== GABPA (Uncharacterized protein) in Gallus gallus [Q5ZJ46] ==

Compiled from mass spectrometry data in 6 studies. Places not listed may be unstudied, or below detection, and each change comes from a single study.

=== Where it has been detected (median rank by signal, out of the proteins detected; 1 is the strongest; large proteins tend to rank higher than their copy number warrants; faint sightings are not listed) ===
bursa of Fabricius (Gallus gallus with Reticuloendotheliosis virus) | #1600 of 5600 (1 study)
DT40 cells | #1600 of 5100 (2 studies, 1500 to 1700)
chondrogenic micromass culture | #1900 of 5900 (1 study)
midbrain | #2000 of 5800 (1 study)
brain | #3000 of 6300 (1 study)

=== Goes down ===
chondrogenic micromass cultures from chicken embryonic limb bud chondroprogenitor cells; day 6 vs day 1 of chondrogenic culture: 1.6× (n=3)